## Protein differences between human pancreatoblastoma and pancreatic acinar cell carcinoma in FFPE tissue

Formalin-fixed, paraffin-embedded tissue from two pancreatic tumours with acinar differentiation was compared: pancreatoblastoma, mostly a childhood tumour, and acinar cell carcinoma, mostly an adult tumour. Pancreatoblastoma also contains squamoid nests and can show endocrine or ductal features.

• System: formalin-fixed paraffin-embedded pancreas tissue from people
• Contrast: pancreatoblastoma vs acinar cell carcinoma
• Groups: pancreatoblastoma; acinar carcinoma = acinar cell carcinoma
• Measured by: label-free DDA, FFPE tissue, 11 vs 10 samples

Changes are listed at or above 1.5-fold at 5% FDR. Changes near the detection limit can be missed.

Of 3938 proteins tested, 72 were higher and 112 lower in “pancreatoblastoma” than in “acinar carcinoma”.

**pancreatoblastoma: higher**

| Gene name | Name | Fold | Replicates agreeing | q |
| --- | --- | --- | --- | --- |
| CAPS | Calcyphosin | 10× | 9/9 | 0.02 |
| CRABP2 | Cellular retinoic acid-binding protein 2 | 5.4× | 10/10 | 0.02 |
| SLC39A7 | Zinc transporter SLC39A7 | 4.9× | 2/2 | 0.05 |
| PGM5 | Phosphoglucomutase-like protein 5 | 4.9× | 10/11 | 0.05 |
| SLC2A1 | Solute carrier family 2, facilitated glucose transporter member 1 | 4.6× | 9/10 | 0.05 |
| H3C15 | Histone H3.2 | 4.3× | 10/11 | 0.02 |
| MCM2 | DNA replication licensing factor MCM2 | 4.1× | 9/10 | 0.05 |
| ITGA5 | Integrin alpha-5 | 3.6× | 3/3 | 0.04 |
| NES | Nestin | 3.5× | 11/11 | 0.02 |
| MCM3 | DNA replication licensing factor MCM3 | 3× | 9/11 | 0.05 |
| PLD3 | 5'-3' exonuclease PLD3 | 2.9× | 10/11 | 0.05 |
| H1-5 | Histone H1.5 | 2.9× | 10/11 | 0.02 |
| NASP | Nuclear autoantigenic sperm protein | 2.8× | 11/11 | 0.008 |
| CEMIP2 | Cell surface hyaluronidase CEMIP2 | 2.7× | 6/6 | 0.03 |
| PUS7 | Pseudouridylate synthase 7 homolog | 2.7× | 10/10 | 0.02 |
| EXOSC6 | Exosome complex component MTR3 | 2.5× | 10/10 | 0.02 |
| SMARCA4 | SWI/SNF-related matrix-associated actin-dependent regulator of chromatin subfamily A member 4 | 2.5× | 10/11 | 0.03 |
| CTSC | Dipeptidyl peptidase 1 | 2.5× | 10/11 | 0.04 |
| SMARCE1 | SWI/SNF-related matrix-associated actin-dependent regulator of chromatin subfamily E member 1 | 2.3× | 10/10 | 0.02 |
| NIP7 | 60S ribosome subunit biogenesis protein NIP7 homolog | 2.3× | 6/6 | 0.03 |
| BCLAF1 | Bcl-2-associated transcription factor 1 | 2.2× | 10/10 | 0.02 |
| EXOSC4 | Exosome complex component RRP41 | 2.2× | 10/10 | 0.02 |
| POLDIP3 | Polymerase delta-interacting protein 3 | 2.2× | 10/10 | 0.008 |
| RCC2 | Protein RCC2 | 2.1× | 11/11 | 0.02 |
| POGZ | Pogo transposable element with ZNF domain | 2.1× | 6/7 | 0.03 |
| SRSF9 | Serine/arginine-rich splicing factor 9 | 2.1× | 11/11 | 0.02 |
| KPNA3 | Importin subunit alpha-4 | 2.1× | 10/10 | 0.05 |
| RPRD1A | Regulation of nuclear pre-mRNA domain-containing protein 1A | 2× | 9/9 | 0.04 |
| MAP4K4 | Mitogen-activated protein kinase kinase kinase kinase 4 | 2× | 11/11 | 0.02 |
| EXOSC2 | Exosome complex component RRP4 | 2× | 9/9 | 0.008 |
| CCAR2 | Cell cycle and apoptosis regulator protein 2 | 2× | 11/11 | 0.008 |
| GSDME | Gasdermin-E | 1.9× | 7/7 | 0.04 |
| SRRM1 | Serine/arginine repetitive matrix protein 1 | 1.9× | 10/10 | 0.02 |
| TIA1 | Cytotoxic granule associated RNA binding protein TIA1 | 1.9× | 10/10 | 0.05 |
| FTO | Alpha-ketoglutarate-dependent dioxygenase FTO | 1.9× | 10/10 | 0.03 |
| SNRPB | Small nuclear ribonucleoprotein-associated proteins B and B' | 1.9× | 11/11 | 0.008 |
| TRA2A | Transformer-2 protein homolog alpha | 1.8× | 9/10 | 0.03 |
| HNRNPLL | Heterogeneous nuclear ribonucleoprotein L-like | 1.8× | 10/10 | 0.02 |
| PELP1 | Proline-, glutamic acid- and leucine-rich protein 1 | 1.8× | 9/10 | 0.02 |
| POLR1C | DNA-directed RNA polymerases I and III subunit RPAC1 | 1.8× | 10/10 | 0.02 |
| ADSL | Adenylosuccinate lyase | 1.8× | 11/11 | 0.03 |
| NT5C | 5'(3')-deoxyribonucleotidase, cytosolic type | 1.8× | 11/11 | 0.02 |
| FMC1/LUC7L2 | Protein FMC1 homolog | 1.7× | 10/10 | 0.02 |
| EXOSC3 | Exosome complex component RRP40 | 1.7× | 9/9 | 0.03 |
| CUL1 | Cullin-1 | 1.7× | 10/10 | 0.03 |
| KDM1A | Lysine-specific histone demethylase 1A | 1.7× | 9/10 | 0.03 |
| AKAP8 | A-kinase anchor protein 8 | 1.7× | 10/11 | 0.04 |
| ENOPH1 | Enolase-phosphatase E1 | 1.7× | 9/10 | 0.05 |
| KHDRBS1 | KH domain-containing, RNA-binding, signal transduction-associated protein 1 | 1.7× | 11/11 | 0.02 |
| H2BC18/H2BC14/H2BC15 | Histone H2B type 2-F | 1.7× | 11/11 | 0.02 |
| PRPF31 | U4/U6 small nuclear ribonucleoprotein Prp31 | 1.7× | 10/10 | 0.02 |
| EMG1 | Ribosomal RNA small subunit methyltransferase NEP1 | 1.7× | 9/9 | 0.04 |
| NUDT21 | Cleavage and polyadenylation specificity factor subunit 5 | 1.7× | 11/11 | 0.02 |
| DPY30 | Protein dpy-30 homolog | 1.7× | 11/11 | 0.02 |
| BSG | Basigin | 1.7× | 11/11 | 0.03 |
| H4C1 | Histone H4 | 1.7× | 10/11 | 0.03 |
| NOL9 | Polynucleotide 5'-hydroxyl-kinase NOL9 | 1.7× | 8/8 | 0.04 |
| CCAR1 | Cell division cycle and apoptosis regulator protein 1 | 1.6× | 9/10 | 0.05 |
| MSH2 | DNA mismatch repair protein Msh2 | 1.6× | 9/9 | 0.05 |
| SMARCD2 | SWI/SNF-related matrix-associated actin-dependent regulator of chromatin subfamily D member 2 | 1.6× | 10/10 | 0.03 |
| SNRPA1 | U2 small nuclear ribonucleoprotein A' | 1.6× | 11/11 | 0.02 |
| SNU13 | NHP2-like protein 1 | 1.6× | 11/11 | 0.02 |
| THOC6 | THO complex subunit 6 | 1.6× | 10/10 | 0.008 |
| HNRNPA1 | Heterogeneous nuclear ribonucleoprotein A1 | 1.6× | 10/11 | 0.03 |
| DNAJA2 | DnaJ homolog subfamily A member 2 | 1.6× | 9/9 | 0.03 |
| MZT2B/MZT2A | Mitotic-spindle organizing protein 2B | 1.6× | 9/9 | 0.03 |
| SRSF5 | Serine/arginine-rich splicing factor 5 | 1.6× | 11/11 | 0.03 |
| SNRPD3 | Small nuclear ribonucleoprotein Sm D3 | 1.6× | 10/11 | 0.03 |
| PRP4K | Serine/threonine-protein kinase PRP4 homolog | 1.5× | 8/9 | 0.04 |
| UBE2I | SUMO-conjugating enzyme UBC9 | 1.5× | 10/11 | 0.04 |
| H2AC14/H2AC12/H2AJ/… | Histone H2A type 1-J | 1.5× | 11/11 | 0.03 |
| BUD31 | Protein BUD31 homolog | 1.5× | 10/10 | 0.02 |

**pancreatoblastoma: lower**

| Gene | Description | Fold | Replicates agreeing | q |
| --- | --- | --- | --- | --- |
| ALDOB | Fructose-bisphosphate aldolase B | 110× | 3/3 | 0.02 |
| PNLIP | Pancreatic triacylglycerol lipase | 59× | 10/11 | 0.05 |
| PDIA2 | Protein disulfide-isomerase A2 | 58× | 10/10 | 0.03 |
| PNLIPRP2 | Pancreatic lipase-related protein 2 | 53× | 8/9 | 0.03 |
| PRSS3 | trypsin | 33× | 10/10 | 0.02 |
| ALDH1L2 | Mitochondrial 10-formyltetrahydrofolate dehydrogenase | 18× | 11/11 | 0.02 |
| KRT7 | Keratin, type II cytoskeletal 7 | 13× | 10/11 | 0.01 |
| CTRB2 | Chymotrypsinogen B2 | 8× | 10/10 | 0.04 |
| ETFDH | Electron transfer flavoprotein-ubiquinone oxidoreductase, mitochondrial | 4.6× | 10/10 | 0.03 |
| AKAP9 | A-kinase anchor protein 9 | 4.5× | 8/8 | 0.05 |
| ERLEC1 | Endoplasmic reticulum lectin 1 | 4.3× | 8/8 | 0.006 |
| TMEM214 | TMEM214 protein | 3.8× | 10/10 | 0.05 |
| OPLAH | 5-oxoprolinase | 3.6× | 11/11 | 0.02 |
| ACAT1 | Acetyl-CoA acetyltransferase, mitochondrial | 3.6× | 11/11 | 0.008 |
| CRAT | Carnitine O-acetyltransferase | 3.5× | 11/11 | 0.02 |
| MCCC1 | Methylcrotonoyl-CoA carboxylase subunit alpha, mitochondrial | 3.4× | 8/8 | 0.02 |
| ENPP1 | Ectonucleotide pyrophosphatase/phosphodiesterase family member 1 | 3.4× | 5/5 | 0.04 |
| EPHX1 | Epoxide hydrolase 1 | 3.2× | 11/11 | 0.02 |
| MAOA | Amine oxidase [flavin-containing] A | 3.2× | 10/11 | 0.04 |
| FBP1 | Fructose-1,6-bisphosphatase 1 | 3.1× | 10/11 | 0.02 |
| ALDH5A1 | Succinate-semialdehyde dehydrogenase | 3.1× | 10/10 | 0.02 |
| NUCB2 | Nucleobindin-2 | 3× | 9/11 | 0.04 |
| SEL1L | Protein sel-1 homolog 1 | 3× | 7/7 | 0.03 |
| MDK | Midkine | 2.9× | 8/8 | 0.03 |
| RRBP1 | Ribosome-binding protein 1 | 2.9× | 11/11 | 0.03 |
| SEC16A | Protein transport protein Sec16A | 2.9× | 9/9 | 0.02 |
| LPCAT3 | Lysophospholipid acyltransferase 5 | 2.8× | 9/9 | 0.02 |
| SEC24A | Protein transport protein Sec24A | 2.8× | 11/11 | 0.02 |
| RAB3D | Ras-related protein Rab-3D | 2.7× | 6/8 | 0.05 |
| ACAD9 | Complex I assembly factor ACAD9, mitochondrial | 2.6× | 10/10 | 0.03 |
| SEC63 | Translocation protein SEC63 homolog | 2.6× | 10/11 | 0.04 |
| ECI2 | Enoyl-CoA delta isomerase 2 | 2.6× | 8/8 | 0.03 |
| BCAP31 | B-cell receptor-associated protein 31 | 2.5× | 10/10 | 0.008 |
| SEC62 | Translocation protein SEC62 | 2.5× | 7/7 | 0.02 |
| MIA2 | Melanoma inhibitory activity protein 2 | 2.5× | 7/7 | 0.04 |
| CHID1 | Chitinase domain-containing protein 1 | 2.5× | 10/10 | 0.03 |
| TOMM70 | Mitochondrial import receptor subunit TOM70 | 2.5× | 11/11 | 0.02 |
| FAM162A | Protein FAM162A | 2.4× | 9/9 | 0.02 |
| PYCR2 | Pyrroline-5-carboxylate reductase 2 | 2.4× | 10/10 | 0.03 |
| HID1 | Protein HID1 | 2.4× | 8/9 | 0.03 |
| HDHD3 |  | 2.4× | 10/10 | 0.03 |
| Q86U75 |  | 2.4× | 8/8 | 0.03 |
| HSPA9 | Stress-70 protein, mitochondrial | 2.3× | 11/11 | 0.02 |
| ALG2 | Alpha-1,3/1,6-mannosyltransferase ALG2 | 2.3× | 11/11 | 0.008 |
| NANS | N-acetylneuraminate-9-phosphate synthase | 2.3× | 11/11 | 0.02 |
| TUBGCP6 | Gamma-tubulin complex component 6 | 2.2× | 8/8 | 0.03 |
| HSD17B4 | Peroxisomal multifunctional enzyme type 2 | 2.2× | 11/11 | 0.02 |
| PYCR1 | Pyrroline-5-carboxylate reductase 1, mitochondrial | 2.2× | 9/9 | 0.05 |
| TBL2 | Transducin beta-like protein 2 | 2.2× | 11/11 | 0.03 |
| UAP1 | UDP-N-acetylhexosamine pyrophosphorylase | 2.2× | 8/9 | 0.04 |
| GFM1 | Elongation factor G, mitochondrial | 2.1× | 9/9 | 0.02 |
| FKBP11 | Peptidyl-prolyl cis-trans isomerase FKBP11 | 2.1× | 10/11 | 0.05 |
| FN3K | Fructosamine-3-kinase | 2.1× | 10/10 | 0.02 |
| PRDX5 | Peroxiredoxin-5, mitochondrial | 2.1× | 11/11 | 0.008 |
| ACBD3 | Golgi resident protein GCP60 | 2.1× | 9/9 | 0.02 |
| SRPRA | Signal recognition particle receptor subunit alpha | 2.1× | 11/11 | 0.03 |
| PRDX4 | Peroxiredoxin-4 | 2× | 11/11 | 0.01 |
| SAR1B | Small COPII coat GTPase SAR1B | 2× | 9/9 | 0.01 |
| P4HB | Protein disulfide-isomerase | 2× | 11/11 | 0.02 |
| SLC25A5 | ADP/ATP translocase 2 | 2× | 10/11 | 0.02 |
| TMED10 | Transmembrane emp24 domain-containing protein 10 | 2× | 11/11 | 0.02 |
| GMPPB | Mannose-1-phosphate guanylyltransferase catalytic subunit beta | 2× | 10/11 | 0.03 |
| MYO1C | Unconventional myosin-Ic | 2× | 11/11 | 0.02 |
| AIFM1 | Apoptosis-inducing factor 1, mitochondrial | 1.9× | 10/10 | 0.03 |
| SURF1 | Surfeit locus protein 1 | 1.9× | 8/8 | 0.05 |
| MIA3 | Transport and Golgi organization protein 1 homolog | 1.9× | 9/9 | 0.04 |
| HDLBP | Vigilin | 1.9× | 11/11 | 0.008 |
| UBA5 | Ubiquitin-like modifier-activating enzyme 5 | 1.9× | 9/10 | 0.03 |
| TM9SF2 | Transmembrane 9 superfamily member 2 | 1.9× | 9/10 | 0.04 |
| COASY | Bifunctional coenzyme A synthase | 1.9× | 11/11 | 0.02 |
| FKBP2 | Peptidyl-prolyl cis-trans isomerase FKBP2 | 1.9× | 11/11 | 0.02 |
| HM13 | Signal peptide peptidase | 1.8× | 10/10 | 0.03 |
| SEC22B | Vesicle-trafficking protein SEC22b | 1.8× | 10/11 | 0.01 |
| SDHB | Succinate dehydrogenase [ubiquinone] iron-sulfur subunit, mitochondrial | 1.8× | 9/9 | 0.03 |
| FAM120A | Constitutive coactivator of PPAR-gamma-like protein 1 | 1.8× | 10/11 | 0.008 |
| PCK2 | Phosphoenolpyruvate carboxykinase [GTP], mitochondrial | 1.8× | 11/11 | 0.05 |
| COPG1 | Coatomer subunit gamma-1 | 1.8× | 10/11 | 0.05 |
| SEC61G | Protein transport protein Sec61 subunit gamma | 1.8× | 7/7 | 0.05 |
| SFXN1 | Sideroflexin-1 | 1.8× | 11/11 | 0.05 |
| IARS1 | Isoleucine--tRNA ligase, cytoplasmic | 1.8× | 10/11 | 0.03 |
| HSPA5 | Endoplasmic reticulum chaperone BiP | 1.8× | 11/11 | 0.03 |
| OCIAD1 | OCIA domain-containing protein 1 | 1.8× | 10/10 | 0.04 |
| RPN1 | Dolichyl-diphosphooligosaccharide--protein glycosyltransferase subunit 1 | 1.7× | 11/11 | 0.02 |
| SLC33A1 | Acetyl-coenzyme A transporter 1 | 1.7× | 8/9 | 0.04 |
| RETSAT | All-trans-retinol 13,14-reductase | 1.7× | 9/9 | 0.02 |
| SRPRB | Signal recognition particle receptor subunit beta | 1.7× | 11/11 | 0.02 |
| SRP68 | Signal recognition particle subunit SRP68 | 1.7× | 10/11 | 0.04 |
| SCFD1 | Sec1 family domain-containing protein 1 | 1.7× | 11/11 | 0.02 |
| SDHA | Succinate dehydrogenase [ubiquinone] flavoprotein subunit, mitochondrial | 1.7× | 11/11 | 0.05 |
| NOMO1 | BOS complex subunit NOMO1 | 1.7× | 11/11 | 0.04 |
| SEC23B | Protein transport protein Sec23B | 1.6× | 11/11 | 0.04 |
| ARF4 | ADP-ribosylation factor 4 | 1.6× | 11/11 | 0.03 |
| NCLN | BOS complex subunit NCLN | 1.6× | 11/11 | 0.02 |
| RPN2 | Dolichyl-diphosphooligosaccharide--protein glycosyltransferase subunit 2 | 1.6× | 11/11 | 0.04 |
| SEC13 | Protein SEC13 homolog | 1.6× | 11/11 | 0.03 |
| DNAJB11 | DnaJ homolog subfamily B member 11 | 1.6× | 11/11 | 0.03 |
| SSR4 | Translocon-associated protein subunit delta | 1.6× | 11/11 | 0.05 |
| COPB2 | Coatomer subunit beta' | 1.6× | 11/11 | 0.03 |
| DNAJC11 | DnaJ homolog subfamily C member 11 | 1.6× | 9/9 | 0.04 |
| SSR1 | Translocon-associated protein subunit alpha | 1.5× | 11/11 | 0.03 |
| EPRS1 | Bifunctional glutamate/proline--tRNA ligase | 1.5× | 11/11 | 0.05 |
| TXNDC5 | Thioredoxin domain-containing protein 5 | 1.5× | 11/11 | 0.04 |
| STT3A | Dolichyl-diphosphooligosaccharide--protein glycosyltransferase subunit STT3A | 1.5× | 11/11 | 0.03 |
| OSBP | Oxysterol-binding protein 1 | 1.5× | 11/11 | 0.03 |

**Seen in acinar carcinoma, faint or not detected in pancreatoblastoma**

| Gene | Protein name | Replicates detected |
| --- | --- | --- |
| SCG5 | Neuroendocrine protein 7B2 | 8/10 |
| PFKFB2 | 6-phosphofructo-2-kinase/fructose-2,6-bisphosphatase 2 | 8/10 |
| HIGD2A | HIG1 domain family member 2A, mitochondrial | 8/10 |
| BET1L | BET1-like protein | 10/10 |
| SLC27A4 | Long-chain fatty acid transport protein 4 | 9/10 |
| TOM1L2 | TOM1-like protein 2 | 8/10 |
| NPC1 | NPC intracellular cholesterol transporter 1 | 8/10 |
| FASTKD5 | FAST kinase domain-containing protein 5, mitochondrial | 8/10 |

Pancreatoblastoma has more DNA replication proteins (MCM2, MCM3), histones, the SWI/SNF chromatin remodelling subunits SMARCA4 and SMARCE1, and nestin. Pancreatic lipase, PDIA2, trypsin and keratin 7 are lower than in acinar cell carcinoma. Both tumours can contain residual normal pancreas, which may affect the digestive enzyme levels.